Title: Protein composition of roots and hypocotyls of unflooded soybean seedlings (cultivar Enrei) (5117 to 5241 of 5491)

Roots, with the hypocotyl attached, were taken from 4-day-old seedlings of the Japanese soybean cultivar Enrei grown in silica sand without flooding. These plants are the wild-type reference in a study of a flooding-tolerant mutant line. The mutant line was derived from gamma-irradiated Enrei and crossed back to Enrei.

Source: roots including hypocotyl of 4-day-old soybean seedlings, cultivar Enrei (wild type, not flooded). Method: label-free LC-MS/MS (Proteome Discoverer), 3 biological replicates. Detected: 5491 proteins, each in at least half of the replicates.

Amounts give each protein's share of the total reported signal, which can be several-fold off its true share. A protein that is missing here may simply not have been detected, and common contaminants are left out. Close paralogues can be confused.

Gene	Protein id	Protein	Abundance (ppm)	Seen in
LOC100779218	I1K3U6	UBA domain-containing protein	1.7	3/3
gdh1	Q5F2M9	Glutamate dehydrogenase	1.7	2/3
LOC100790493	I1J7D2	Glutaredoxin domain-containing protein	1.7	3/3
LOC100799942	I1K193	C3HC-type domain-containing protein	1.7	3/3
C6T089	C6T089	DNA repair RAD52-like protein 2, chloroplastic	1.7	2/3
LOC100817782	I1J9W3	J domain-containing protein	1.7	3/3
LOC100788524	I1M9J3	TPX2 domain-containing protein	1.7	3/3
DFR2	A2IBG7	Dihydroflavonol 4-reducatase 2	1.7	3/3
LOC100815152	K7K676	AP-1 complex subunit gamma	1.7	3/3
LOC100779773	I1KD75	Transcription initiation factor IIE subunit alpha	1.7	3/3
LOC100779748	I1K3E9	CULLIN_2 domain-containing protein	1.7	3/3
LOC100807032	K7LWH0	Uroporphyrinogen decarboxylase	1.7	2/3
LOC100780421	I1LI99	Uncharacterized protein	1.7	3/3
LOC100818386	I1N7K5	UBX domain-containing protein	1.7	3/3
LOC100811413	K7LM18	Serine/threonine-protein phosphatase	1.7	3/3
LOC100808326	I1KXF9	Carbonic anhydrase	1.7	3/3
LOC100801933	I1M8B3	Pentacotripeptide-repeat region of PRORP domain-containing protein	1.7	3/3
LOC100815822	I1MPC6	Pyruvate kinase	1.7	3/3
LOC100785229	I1LE62	Long-chain-fatty-acid--CoA ligase	1.7	3/3
LOC100806631	A0A0R0HFK7	Exostosin domain-containing protein	1.7	3/3
GLYMA_08G011400	I1KP66	ThiF domain-containing protein	1.7	3/3
LOC100783705	I1K4F3	Alpha-galactosidase	1.7	3/3
CRK70	I1NG63	Cysteine-rich receptor-like protein kinase 29	1.6	3/3
LOC100499866	C6SXJ7	GOLD domain-containing protein	1.6	3/3
LOC100814435	I1MR11	Alkaline phytoceramidase	1.6	3/3
LOC100799406	I1LZP6	ENTH domain-containing protein	1.6	3/3
C6T1I1	C6T1I1	Inorganic diphosphatase	1.6	3/3
LOC100777998	I1K6C7	Potassium transporter	1.6	3/3
LOC100787912	I1LG13	Importin N-terminal domain-containing protein	1.6	3/3
LOC100797239	I1LGI8	MINDY_DUB domain-containing protein	1.6	3/3
LOC100811827	I1LRK0	DUF1279 domain-containing protein	1.6	3/3
LOC100806111	I1LFV3	PPR_long domain-containing protein	1.6	2/3
LOC100797921	K7MJA4	Tudor domain-containing protein	1.6	3/3
LOC100786749	A0A0R0IT34	Abscisic acid receptor PYR1	1.6	3/3
LOC100798909	A0A0R0GAF9	Methyltransferase	1.6	3/3
LOC100801248	K7K3G4	GYF_2 domain-containing protein	1.6	3/3
LOC100780526	I1KT81	alanine--glyoxylate transaminase	1.6	3/3
LOC100819500	I1LYL9	Methyltransferase	1.6	3/3
GLYMA_07G042000	A0A0R0J9X6	Nuclear pore complex protein	1.6	3/3
GLYMA_15G272900	I1MJM6	RRM domain-containing protein	1.6	3/3
LOC100779950	I1LZV0	Uncharacterized protein	1.5	2/3
LOC100778907	A0A0R0GF09	CNNM transmembrane domain-containing protein	1.5	3/3
LOC100776344	C6T7I3	RRM domain-containing protein	1.5	3/3
LOC100776401	I1K0H3	Maspardin	1.5	3/3
LOC100789910	I1M3D5	Arf-GAP domain-containing protein	1.5	3/3
LOC100791062	I1MYQ4	Ras-related protein Rab11A	1.5	3/3
GLYMA_01G081900	A0A0R0LFB4	Dihydrolipoamide acetyltransferase component of pyruvate dehydrogenase complex	1.5	3/3
rpoB	Q8HVY5	DNA-directed RNA polymerase subunit beta	1.5	2/3
GLYMA_12G043200	K7LSZ2	Phenylalanine--tRNA ligase	1.5	2/3
C6TK45	C6TK45	Uncharacterized protein	1.5	3/3
LOC102659434	I1MJ89	Fe2OG dioxygenase domain-containing protein	1.5	3/3
LOC100817814	K7LK00	Uncharacterized protein	1.5	3/3
LOC100796079	I1M9Q8	zinc_ribbon_10 domain-containing protein	1.5	3/3
LOC100786800	I1L0H6	FAD-binding PCMH-type domain-containing protein	1.5	2/3
LOC100803633	A0A0R4J645	caffeate O-methyltransferase	1.5	3/3
C6TH97	C6TH97	NTP_transferase domain-containing protein	1.5	3/3
LOC100806665	K7LVE3	Uncharacterized protein	1.5	3/3
C6T000	C6T000	PHD-type domain-containing protein	1.5	3/3
LOC100775942	I1JEM3	Fe2OG dioxygenase domain-containing protein	1.5	3/3
LOC100777852	I1KW96	C2 domain-containing protein	1.5	3/3
LOC100803655	I1NHC6	Alkaline/neutral invertase	1.5	3/3
LOC100790741	I1LJC4	Putative rRNA methyltransferase	1.5	3/3
LOC100499899	C6SZD1	UBC core domain-containing protein	1.5	3/3
LOC100808225	I1LIK7	Biotin synthase	1.5	2/3
LOC100780877	I1MIM3	MHD1 domain-containing protein	1.5	3/3
LOC100776979	K7K3E3	Symplekin	1.5	3/3
LOC100811802	A0A0R0KSS1	PKS_ER domain-containing protein	1.4	3/3
LOC100787868	I1L7A6	65-kDa microtubule-associated protein 6	1.4	3/3
LOC100814320	K7LMT6	Agenet domain-containing protein	1.4	3/3
LOC100777781	K7N1N7	Protein kinase domain-containing protein	1.4	2/3
LOC100805357	I1L6Z0	Mannan endo-1,4-beta-mannosidase	1.4	3/3
LOC100799622	K7MAF0	Lipase_GDSL domain-containing protein	1.4	3/3
LOC100814810	A0A0R0L1Z4	Fe2OG dioxygenase domain-containing protein	1.4	2/3
LOC100780671	I1M3R5	ADP/ATP translocase	1.4	2/3
LOC100800903	I1J8V4	RRM domain-containing protein	1.4	3/3
LOC100818814	I1KAW5	Sec39 domain-containing protein	1.4	3/3
LOC100792283	K7KBD6	Uncharacterized protein	1.4	2/3
GLYMA_17G098000	I1MTR4	UBC core domain-containing protein	1.4	2/3
C6TB96	C6TB96	Uncharacterized protein	1.4	3/3
LOC100775898	K7L4Y5	Pectinesterase	1.4	3/3
LOC100814445	K7LFI6	RING-type domain-containing protein	1.4	3/3
LOC100796340	K7K8I2	Protease Do-like PDZ domain-containing protein	1.4	3/3
GLYMA_15G106000	A0A0R0G7V6	Beta-glucosidase	1.4	3/3
C6TJ98	C6TJ98	Apyrase	1.4	3/3
LOC100818714	I1JJH7	ABC-type xenobiotic transporter	1.4	2/3
LOC100805184	I1N4L5	Uncharacterized protein	1.4	3/3
GLYMA_05G098800	A0A0R0K0B7	P-type ATPase A domain-containing protein	1.4	2/3
LOC100801891	I1NHQ3	Non-specific serine/threonine protein kinase	1.4	2/3
LOC100819953	I1MZV7	Transcription initiation factor TFIID subunit 15b	1.4	3/3
GLYMA_18G072400	A0A0R0F5Y7	WD_REPEATS_REGION domain-containing protein	1.4	3/3
LOC100800020	I1L171	RNA helicase	1.4	3/3
LOC100808811	K7KUE8	DFP domain-containing protein	1.3	3/3
LOC100810101	I1M9Z5	Uncharacterized protein	1.3	3/3
LOC100792650	I1JLD1	Glutaredoxin domain-containing protein	1.3	3/3
LOC100776293	K7LG16	Chorismate synthase	1.3	3/3
LOC100793838	I1KTW4	ALA-interacting subunit	1.3	3/3
LOC100811438	I1LNC5	Serine/threonine protein phosphatase 2A regulatory subunit	1.3	3/3
LOC100807606	I1KH95	GBF-interacting protein 1 N-terminal domain-containing protein	1.3	3/3
GLYMA_12G080100	I1LR80	Xyloglucan endotransglucosylase/hydrolase	1.3	2/3
LOC100499765	C6SWC6	Protein RER1	1.3	3/3
GLYMA_17G137600	A0A0R0FND6	Elongation factor G, chloroplastic	1.3	3/3
LOC100800201	K7MQ57	Phagocyte signaling-impaired protein	1.3	3/3
ALDH3I1	I1KNX5	Aldehyde dehydrogenase	1.3	3/3
C6TKS4	C6TKS4	Peptidase_S15 domain-containing protein	1.3	2/3
GLYMA_19G237000	A0A0R0ES33	Uncharacterized protein	1.3	2/3
GLYMA_14G218800	A0A0R0GN50	Phosphotransferase	1.3	2/3
LOC100815471	I1KYF3	Glycerophosphodiester phosphodiesterase	1.3	2/3
LOC100793641	I1KRS3	MRP-S28 domain-containing protein	1.3	2/3
Q9AV94	Q9AV94	Uncharacterized protein	1.3	3/3
LOC100805255	I1K467	CCT-alpha	1.3	3/3
LOC100782106	K7LYU8	C3H1-type domain-containing protein	1.3	2/3
LOC100810706	I1JFZ6	Aha1_N domain-containing protein	1.3	3/3
GLYMA_05G141300	K7KQ62	(S)-2-hydroxy-acid oxidase	1.3	2/3
LOC100818074	K7KN46	Agenet domain-containing protein	1.3	3/3
LOC100784092	A0A0R0JDS4	Diphthine methyl ester synthase	1.3	3/3
GLYMA_13G176000	A0A0R0GPZ3	SHSP domain-containing protein	1.3	3/3
LOC100816435	I1JPH2	THO1-MOS11 C-terminal domain-containing protein	1.2	3/3
C6TLE7	C6TLE7	Nitrile-specifier protein 5	1.2	3/3
LOC100784916	I1JYX6	Transcription elongation factor SPT5	1.2	3/3
LOC100500325	C6T1D7	Bet_v_1 domain-containing protein	1.2	3/3
LOC100500093	C6T064	40S ribosomal protein S12	1.2	2/3
GLYMA_15G170900	A0A368UH26	Uncharacterized protein	1.2	3/3
GLYMA_07G205900	I1KLT7	HotDog ACOT-type domain-containing protein	1.2	3/3
LOC100780902	I1J9G3	BSD domain-containing protein	1.2	3/3
LOC100788910	I1J7C7	RanBD1 domain-containing protein	1.2	3/3